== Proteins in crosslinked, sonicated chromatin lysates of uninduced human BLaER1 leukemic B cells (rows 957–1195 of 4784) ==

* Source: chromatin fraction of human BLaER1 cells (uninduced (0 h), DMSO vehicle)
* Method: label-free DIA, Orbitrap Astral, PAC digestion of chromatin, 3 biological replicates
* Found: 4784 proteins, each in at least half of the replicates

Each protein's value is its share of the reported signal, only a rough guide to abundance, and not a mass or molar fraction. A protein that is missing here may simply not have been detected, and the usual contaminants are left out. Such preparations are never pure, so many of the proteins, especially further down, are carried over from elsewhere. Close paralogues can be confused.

gene	accession	description	share (ppm)	known_location
KPNA3	O00505	Importin subunit alpha-4	79	cytoplasm and nucleus
SERPINH1	P50454	Serpin H1	79	endoplasmic reticulum
NDUFV2	P19404	NADH dehydrogenase [ubiquinone] flavoprotein 2, mitochondrial	79	mitochondrion
TSN	Q15631	Translin	78	cytoplasm and nucleus
LEF1	Q9UJU2	Lymphoid enhancer-binding factor 1	78	nucleus
TTC1	Q99614	Tetratricopeptide repeat protein 1	78	
CHERP	Q8IWX8	Calcium homeostasis endoplasmic reticulum protein	78	cytoplasm and perinuclear region
SRP72	O76094	Signal recognition particle subunit SRP72	77	cytoplasm and endoplasmic reticulum
PFKL	P17858	ATP-dependent 6-phosphofructokinase, liver type	77	cytoplasm
CPSF7	Q8N684	Cleavage and polyadenylation specificity factor subunit 7	77	nucleus and cytoplasm
MPHOSPH10	O00566	U3 small nucleolar ribonucleoprotein protein MPP10	76	nucleus and nucleolus
PCK2	Q16822	Phosphoenolpyruvate carboxykinase [GTP], mitochondrial	76	mitochondrion
NDUFS3	O75489	NADH dehydrogenase [ubiquinone] iron-sulfur protein 3, mitochondrial	76	mitochondrion
COPS6	Q7L5N1	COP9 signalosome complex subunit 6	76	nucleus and cytoplasm
SEC22B	O75396	Vesicle-trafficking protein SEC22b	76	endoplasmic reticulum and Golgi
AP2S1	P53680	AP-2 complex subunit sigma	76	cell membrane and membrane
AP2A2	O94973	AP-2 complex subunit alpha-2	76	cell membrane and membrane
PDS5B	Q9NTI5	Sister chromatid cohesion protein PDS5 homolog B	76	nucleus
PFDN4	Q9NQP4	Prefoldin subunit 4	76	nucleus and cytoplasm
GNAS	P63092	Guanine nucleotide-binding protein G(s) subunit alpha isoforms short	75	cell membrane
TRIR	Q9BQ61	Telomerase RNA component interacting RNase	75	
SCCPDH	Q8NBX0	Saccharopine dehydrogenase-like oxidoreductase	75	
CKAP5	Q14008	Cytoskeleton-associated protein 5	75	cytoplasm and cytoskeleton
EIF3M	Q7L2H7	Eukaryotic translation initiation factor 3 subunit M	75	cytoplasm
GLO1	Q04760	Lactoylglutathione lyase	75	
EIF4A2	Q14240	Eukaryotic initiation factor 4A-II	75	
BTK	Q06187	Tyrosine-protein kinase BTK	75	cytoplasm and cell membrane
TOMM20	Q15388	Mitochondrial import receptor subunit TOM20 homolog	75	mitochondrion
CUL1	Q13616	Cullin-1	75	
NSUN2	Q08J23	RNA cytosine C(5)-methyltransferase NSUN2	74	nucleus and nucleolus
NFX1	Q12986	Transcriptional repressor NF-X1	74	nucleus
GCN1	Q92616	Stalled ribosome sensor GCN1	74	cytoplasm
TWF2	Q6IBS0	Twinfilin-2	74	cytoplasm and cytoskeleton
HNRNPUL1	Q9BUJ2	Heterogeneous nuclear ribonucleoprotein U-like protein 1	74	nucleus
RO60	P10155	RNA-binding protein RO60	74	cytoplasm
PIN1	Q13526	Peptidyl-prolyl cis-trans isomerase NIMA-interacting 1	73	nucleus and cytoplasm
SART3	Q15020	Spliceosome associated factor 3, U4/U6 recycling protein	73	nucleus and nucleoplasm
SNX5	Q9Y5X3	Sorting nexin-5	73	endosome and early endosome
CSTB	P04080	Cystatin-B	73	cytoplasm and nucleus
DDX19A	Q9NUU7	ATP-dependent RNA helicase DDX19A	73	cytoplasm and nucleus
PSAT1	Q9Y617	Phosphoserine aminotransferase	73	
ARID1A	O14497	AT-rich interactive domain-containing protein 1A	73	nucleus
OS9	Q13438	Protein OS-9	72	endoplasmic reticulum
RNASEH2B	Q5TBB1	Ribonuclease H2 subunit B	72	nucleus
ETFB	P38117	Electron transfer flavoprotein subunit beta	72	mitochondrion
OGT	O15294	UDP-N-acetylglucosamine--peptide N-acetylglucosaminyltransferase 110 kDa subunit	72	nucleus and cytoplasm
NCLN	Q969V3	BOS complex subunit NCLN	72	endoplasmic reticulum
MAP1B	P46821	Microtubule-associated protein 1B	72	cytoplasm and cytoskeleton
LYRM7	Q5U5X0	Complex III assembly factor LYRM7	72	mitochondrion
TOMM22	Q9NS69	Mitochondrial import receptor subunit TOM22 homolog	72	mitochondrion
DNM1L	O00429	Dynamin-1-like protein	72	cytoplasm and cytosol
CIAO2B	Q9Y3D0	Cytosolic iron-sulfur assembly component 2B	72	nucleus and cytoplasm
PGRMC2	O15173	Membrane-associated progesterone receptor component 2	72	membrane and nucleus
TRAPPC3	O43617	Trafficking protein particle complex subunit 3	72	Golgi and endoplasmic reticulum
ZNF22	P17026	Zinc finger protein 22	71	nucleus
TIA1	P31483	Cytotoxic granule associated RNA binding protein TIA1	71	nucleus and cytoplasm
ETFA	P13804	Electron transfer flavoprotein subunit alpha, mitochondrial	71	mitochondrion
SELENOH	Q8IZQ5	Selenoprotein H	71	
WDR82	Q6UXN9	WD repeat-containing protein 82	71	nucleus and chromosome
IGLL1	P15814	Immunoglobulin lambda-like polypeptide 1	71	endoplasmic reticulum and secreted
ACO2	Q99798	Aconitate hydratase, mitochondrial	71	mitochondrion
LSM6	P62312	U6 snRNA-associated Sm-like protein LSm6	71	cytoplasm and nucleus
NOP2	P46087	28S rRNA (cytosine(4447)-C(5))-methyltransferase	71	nucleus and nucleolus
SF3B4	Q15427	Splicing factor 3B subunit 4	70	nucleus
MRPS17	Q9Y2R5	Small ribosomal subunit protein uS17m	70	mitochondrion
USP7	Q93009	Ubiquitin carboxyl-terminal hydrolase 7	70	nucleus and cytoplasm
ENO3	P13929	Beta-enolase	70	cytoplasm
MYO5C	Q9NQX4	Unconventional myosin-Vc	70	
EIF2AK2	P19525	Interferon-induced, double-stranded RNA-activated protein kinase	70	cytoplasm and nucleus
CBX1	P83916	Chromobox protein homolog 1	70	nucleus
ADH5	P11766	Alcohol dehydrogenase class-3	70	cytoplasm
IK	Q13123	Protein Red	70	nucleus and nucleoplasm
CALD1	Q05682	Caldesmon	70	cytoplasm and cytoskeleton
OAT	P04181	Ornithine aminotransferase, mitochondrial	69	mitochondrion
UBE2M	P61081	NEDD8-conjugating enzyme Ubc12	69	
BSG	P35613	Basigin	69	melanosome and cell membrane
CCDC124	Q96CT7	Coiled-coil domain-containing protein 124	69	cytoplasm and cytoskeleton
NUP58	Q9BVL2	Nucleoporin p58/p45	69	nucleus and nuclear pore complex
AP2M1	Q96CW1	AP-2 complex subunit mu	69	cell membrane and membrane
ACACA	Q13085	Acetyl-CoA carboxylase 1	69	cytoplasm and cytosol
VAV3	Q9UKW4	Guanine nucleotide exchange factor VAV3	69	
TCOF1	Q13428	Treacle protein	69	nucleus and nucleolus
SRSF5	Q13243	Serine/arginine-rich splicing factor 5	69	nucleus
ATP1A1	P05023	Sodium/potassium-transporting ATPase subunit alpha-1	69	cell membrane and basolateral cell membrane
GGCT	O75223	Gamma-glutamylcyclotransferase	69	
RAB8A	P61006	Ras-related protein Rab-8A	69	cell membrane and Golgi
AFG3L2	Q9Y4W6	Mitochondrial inner membrane m-AAA protease component AFG3L2	68	mitochondrion
RNASEH2A	O75792	Ribonuclease H2 subunit A	68	nucleus
TXNDC12	O95881	Thioredoxin domain-containing protein 12	68	endoplasmic reticulum
MRTO4	Q9UKD2	mRNA turnover protein 4 homolog	68	nucleus and nucleolus
NDUFB3	O43676	NADH dehydrogenase [ubiquinone] 1 beta subcomplex subunit 3	68	mitochondrion
TOMM70	O94826	Mitochondrial import receptor subunit TOM70	68	mitochondrion
USP10	Q14694	Ubiquitin carboxyl-terminal hydrolase 10	68	cytoplasm and nucleus
YTHDF2	Q9Y5A9	YTH domain-containing family protein 2	68	cytoplasm and cytosol
YBX3	P16989	Y-box-binding protein 3	68	cytoplasm and nucleus
GRWD1	Q9BQ67	Glutamate-rich WD repeat-containing protein 1	68	nucleus and nucleolus
RPL37A	P61513	Large ribosomal subunit protein eL43	68	cytoplasm
NDUFS1	P28331	NADH-ubiquinone oxidoreductase 75 kDa subunit, mitochondrial	68	mitochondrion
ZNRD2	O60232	Protein ZNRD2	68	cytoplasm
PYCR1	P32322	Pyrroline-5-carboxylate reductase 1, mitochondrial	68	mitochondrion
BAZ1B	Q9UIG0	Tyrosine-protein kinase BAZ1B	68	nucleus
CMPK1	P30085	UMP-CMP kinase	68	nucleus and cytoplasm
XPO7	Q9UIA9	Exportin-7	68	cytoplasm and nucleus
POLR2B	P30876	DNA-directed RNA polymerase II subunit RPB2	67	nucleus
LUC7L2	Q9Y383	Putative RNA-binding protein Luc7-like 2	67	nucleus and nucleoplasm
RUNX1	Q01196	Runt-related transcription factor 1	67	nucleus
RECQL	P46063	ATP-dependent DNA helicase Q1	67	nucleus
NUP93	Q8N1F7	Nuclear pore complex protein Nup93	67	nucleus and nuclear pore complex
PPP1R18	Q6NYC8	Phostensin	67	cytoplasm and cytoskeleton
ATP1B3	P54709	Sodium/potassium-transporting ATPase subunit beta-3	67	apical cell membrane and basolateral cell membrane
RAD21	O60216	Double-strand-break repair protein rad21 homolog	67	nucleus and chromosome
UBE2K	P61086	Ubiquitin-conjugating enzyme E2 K	67	cytoplasm
POLDIP3	Q9BY77	Polymerase delta-interacting protein 3	67	nucleus and cytoplasm
ZRANB2	O95218	Zinc finger Ran-binding domain-containing protein 2	66	nucleus
PRPS1	P60891	Ribose-phosphate pyrophosphokinase 1	66	
PRPF6	O94906	Pre-mRNA-processing factor 6	66	nucleus and nucleoplasm
SCAF8	Q9UPN6	SR-related and CTD-associated factor 8	66	nucleus
SMARCD2	Q92925	SWI/SNF-related matrix-associated actin-dependent regulator of chromatin subfamily D member 2	66	nucleus
C11orf98	E9PRG8	Uncharacterized protein C11orf98	66	
MTHFD1L	Q6UB35	Monofunctional C1-tetrahydrofolate synthase, mitochondrial	66	mitochondrion
DIAPH1	O60610	Protein diaphanous homolog 1	66	cell membrane and cell projection
ASS1	P00966	Argininosuccinate synthase	66	cytoplasm and cytosol
U2SURP	O15042	U2 snRNP-associated SURP motif-containing protein	65	nucleus
CSTF2T	Q9H0L4	Cleavage stimulation factor subunit 2 tau variant	65	nucleus
ASNS	P08243	Asparagine synthetase [glutamine-hydrolyzing]	65	
ATP5MF	P56134	ATP synthase F(0) complex subunit f, mitochondrial	65	mitochondrion
EIF2A	Q9BY44	Eukaryotic translation initiation factor 2A	65	
DRAP1	Q14919	Dr1-associated corepressor	65	nucleus
PACSIN2	Q9UNF0	Protein kinase C and casein kinase substrate in neurons protein 2	65	cytoplasm and cytoskeleton
ABHD14B	Q96IU4	Putative protein-lysine deacylase ABHD14B	65	cytoplasm and nucleus
IRF2BP2	Q7Z5L9	Interferon regulatory factor 2-binding protein 2	64	cytoplasm and nucleus
GLRX5	Q86SX6	Glutaredoxin-related protein 5, mitochondrial	64	mitochondrion
NCOA5	Q9HCD5	Nuclear receptor coactivator 5	64	nucleus
CNOT1	A5YKK6	CCR4-NOT transcription complex subunit 1	64	cytoplasm and p-body
CUL4B	Q13620	Cullin-4B	64	cytoplasm and nucleus
TIMM8A	O60220	Mitochondrial import inner membrane translocase subunit Tim8 A	64	mitochondrion
EIF4E2	O60573	Eukaryotic translation initiation factor 4E type 2	64	cytoplasm and p-body
PTPRF	P10586	Receptor-type tyrosine-protein phosphatase F	64	membrane
EIF2S2	P20042	Eukaryotic translation initiation factor 2 subunit 2	64	cytoplasm and cytosol
ZNF706	Q9Y5V0	Zinc finger protein 706	64	cytoplasm and nucleus
LSM7	Q9UK45	U6 snRNA-associated Sm-like protein LSm7	64	nucleus
SNW1	Q13573	SNW domain-containing protein 1	63	nucleus
MYCBP	Q99417	c-Myc-binding protein	63	cytoplasm and nucleus
FAM136A	Q96C01	Protein FAM136A	63	
CRKL	P46109	Crk-like protein	63	
STRBP	Q96SI9	Spermatid perinuclear RNA-binding protein	63	cytoplasm
HPRT1	P00492	Hypoxanthine-guanine phosphoribosyltransferase	63	cytoplasm
FUBP3	Q96I24	Far upstream element-binding protein 3	63	nucleus
PROSER2	Q86WR7	Proline and serine-rich protein 2	63	
RFC5	P40937	Replication factor C subunit 5	63	nucleus
ISG15	P05161	Ubiquitin-like protein ISG15	62	cytoplasm and secreted
CORO7	P57737	Coronin-7	62	Golgi and cytoplasmic vesicle
NNT	Q13423	NAD(P) transhydrogenase, mitochondrial	62	mitochondrion
TMOD3	Q9NYL9	Tropomodulin-3	62	cytoplasm and cytoskeleton
RTCA	O00442	RNA 3'-terminal phosphate cyclase	62	nucleus and nucleoplasm
NDUFA4	O00483	Cytochrome c oxidase subunit NDUFA4	62	mitochondrion
NDUFA13	Q9P0J0	NADH dehydrogenase [ubiquinone] 1 alpha subcomplex subunit 13	61	mitochondrion and nucleus
RFC4	P35249	Replication factor C subunit 4	61	nucleus
SMC1A	Q14683	Structural maintenance of chromosomes protein 1A	61	nucleus and chromosome
SF3A2	Q15428	Splicing factor 3A subunit 2	61	nucleus
ECI1	P42126	Enoyl-CoA delta isomerase 1, mitochondrial	61	mitochondrion
UGGT1	Q9NYU2	UDP-glucose:glycoprotein glucosyltransferase 1	61	endoplasmic reticulum
BLK	P51451	Tyrosine-protein kinase Blk	61	cell membrane
NOB1	Q9ULX3	RNA-binding protein NOB1	61	nucleus
CLP1	Q92989	Polyribonucleotide 5'-hydroxyl-kinase Clp1	61	nucleus
RFC2	P35250	Replication factor C subunit 2	61	nucleus
RNPS1	Q15287	RNA-binding protein with serine-rich domain 1	61	nucleus and cytoplasm
RPS6KA1	Q15418	Ribosomal protein S6 kinase alpha-1	61	nucleus and cytoplasm
TOMM34	Q15785	Mitochondrial import receptor subunit TOM34	61	cytoplasm and mitochondrion
GMIP	Q9P107	GEM-interacting protein	61	
MRPL4	Q9BYD3	Large ribosomal subunit protein uL4m	61	mitochondrion
THYN1	Q9P016	Thymocyte nuclear protein 1	60	nucleus
LUC7L3	O95232	Luc7-like protein 3	60	nucleus
DDX23	Q9BUQ8	Probable ATP-dependent RNA helicase DDX23	60	nucleus and chromosome
TMED10	P49755	Transmembrane emp24 domain-containing protein 10	60	endoplasmic reticulum and Golgi
RPA3	P35244	Replication protein A 14 kDa subunit	60	nucleus
CD47	Q08722	Leukocyte surface antigen CD47	60	cell membrane
PAFAH1B3	Q15102	Platelet-activating factor acetylhydrolase IB subunit alpha1	60	cytoplasm
VAPA	Q9P0L0	Vesicle-associated membrane protein-associated protein A	60	endoplasmic reticulum and cell membrane
STOML2	Q9UJZ1	Stomatin-like protein 2, mitochondrial	60	cell membrane and mitochondrion
LRRC47	Q8N1G4	Leucine-rich repeat-containing protein 47	59	
AIFM1	O95831	Apoptosis-inducing factor 1, mitochondrial	59	mitochondrion and cytoplasm
MRPS28	Q9Y2Q9	Small ribosomal subunit protein bS1m	59	mitochondrion
NHP2	Q9NX24	H/ACA ribonucleoprotein complex subunit 2	59	nucleus and nucleolus
UBR5	O95071	E3 ubiquitin-protein ligase UBR5	59	nucleus and cytoplasm
UQCRQ	O14949	Cytochrome b-c1 complex subunit 8	59	mitochondrion
FAM98A	Q8NCA5	Protein FAM98A	59	
JPT2	Q9H910	Jupiter microtubule associated homolog 2	59	cytoplasm and nucleus
PRMT3	O60678	Protein arginine N-methyltransferase 3	59	cytoplasm and cytosol
AHCYL1	O43865	S-adenosylhomocysteine hydrolase-like protein 1	59	endoplasmic reticulum and cytoplasm
PITPNB	P48739	Phosphatidylinositol transfer protein beta isoform	59	Golgi and endoplasmic reticulum
CAB39	Q9Y376	Calcium-binding protein 39	59	cytoplasm
ATP6V1A	P38606	V-type proton ATPase catalytic subunit A	59	cytoplasm and cytosol
GSN	P06396	Gelsolin	59	cytoplasm and cytoskeleton
IQGAP2	Q13576	Ras GTPase-activating-like protein IQGAP2	59	
WDR5	P61964	WD repeat-containing protein 5	59	nucleus
GTPBP4	Q9BZE4	GTP-binding protein 4	59	nucleus and nucleolus
SNRPF	P62306	Small nuclear ribonucleoprotein F	58	cytoplasm and cytosol
ITGB1	P05556	Integrin beta-1	58	cell membrane and cell projection
PLIN3	O60664	Perilipin-3	58	lipid droplet and endosome membrane
RANBP2	P49792	E3 SUMO-protein ligase RanBP2	58	nucleus and nuclear pore complex
PCMT1	P22061	Protein-L-isoaspartate(D-aspartate) O-methyltransferase	58	cytoplasm and cytosol
DNPEP	Q9ULA0	Aspartyl aminopeptidase	58	cytoplasm
PCIF1	Q9H4Z3	mRNA (2'-O-methyladenosine-N(6)-)-methyltransferase	58	nucleus
PHF6	Q8IWS0	PHD finger protein 6	58	nucleus and nucleolus
NPM3	O75607	Nucleoplasmin-3	58	nucleus and nucleolus
XPOT	O43592	Exportin-T	58	nucleus and cytoplasm
DTYMK	P23919	Thymidylate kinase	58	
VTA1	Q9NP79	Vacuolar protein sorting-associated protein VTA1 homolog	58	cytoplasm and endosome membrane
SAP30BP	Q9UHR5	SAP30-binding protein	58	nucleus
SF3B6	Q9Y3B4	Splicing factor 3B subunit 6	58	nucleus
PPP2R2A	P63151	Serine/threonine-protein phosphatase 2A 55 kDa regulatory subunit B alpha isoform	57	
PBK	Q96KB5	Lymphokine-activated killer T-cell-originated protein kinase	57	
PTCD3	Q96EY7	Small ribosomal subunit protein mS39	57	mitochondrion
TBC1D4	O60343	TBC1 domain family member 4	57	cytoplasm
CDC37	Q16543	Hsp90 co-chaperone Cdc37	57	cytoplasm
IPO4	Q8TEX9	Importin-4	57	cytoplasm and nucleus
PES1	O00541	Pescadillo homolog	57	nucleus and nucleolus
CZIB	Q9NWV4	CXXC motif containing zinc binding protein	57	
RSU1	Q15404	Ras suppressor protein 1	57	
CAPZA2	P47755	F-actin-capping protein subunit alpha-2	57	
FLII	Q13045	Protein flightless-1 homolog	56	nucleus and cytoplasm
RAB1A	P62820	Ras-related protein Rab-1A	56	Golgi and endoplasmic reticulum
NPEPPS	P55786	Puromycin-sensitive aminopeptidase	56	cytoplasm and cytosol
TRMT10C	Q7L0Y3	tRNA methyltransferase 10 homolog C	56	mitochondrion
UBA2	Q9UBT2	SUMO-activating enzyme subunit 2	56	cytoplasm and nucleus
PPAT	Q06203	Amidophosphoribosyltransferase	56	
PRKAA1	Q13131	5'-AMP-activated protein kinase catalytic subunit alpha-1	56	cytoplasm and nucleus
CHMP5	Q9NZZ3	Charged multivesicular body protein 5	56	cytoplasm and cytosol
CSNK2A1	P68400	Casein kinase II subunit alpha	56	nucleus
ATP6V1B2	P21281	V-type proton ATPase subunit B, brain isoform	56	apical cell membrane and melanosome
HBS1L	Q9Y450	HBS1-like protein	56	cytoplasm
TMEM33	P57088	Transmembrane protein 33	56	endoplasmic reticulum and melanosome
SEC61A1	P61619	Protein transport protein Sec61 subunit alpha isoform 1	56	endoplasmic reticulum
LMAN1	P49257	Protein ERGIC-53	56	endoplasmic reticulum and Golgi
KDM3B	Q7LBC6	Lysine-specific demethylase 3B	56	nucleus
UBASH3B	Q8TF42	Ubiquitin-associated and SH3 domain-containing protein B	56	cytoplasm and nucleus
NIPBL	Q6KC79	Nipped-B-like protein	56	nucleus and chromosome
CAT	P04040	Catalase	56	peroxisome